Arabidopsis thaliana At3g62140, NEFA-interacting nuclear protein [AT3G62140]

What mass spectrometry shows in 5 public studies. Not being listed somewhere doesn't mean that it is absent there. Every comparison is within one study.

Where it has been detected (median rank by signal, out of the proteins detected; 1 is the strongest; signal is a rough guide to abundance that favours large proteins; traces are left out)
whole plant | rank 3700 of 10000 (1 study)
seedling | rank 3400 of 6800 (1 study)
root | rank 4900 of 7800 (2 studies, 4200 to 5500)

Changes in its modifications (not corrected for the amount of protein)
S210 phosphorylation (AT3G62140): Arabidopsis thaliana suspension cell cultures; phosphate vs phosphate-starved: 7.7-fold lower (n=4)
S210 phosphorylation (AT3G62140): Arabidopsis thaliana suspension cell cultures; phosphate vs phosphite: 23-fold lower (n=3)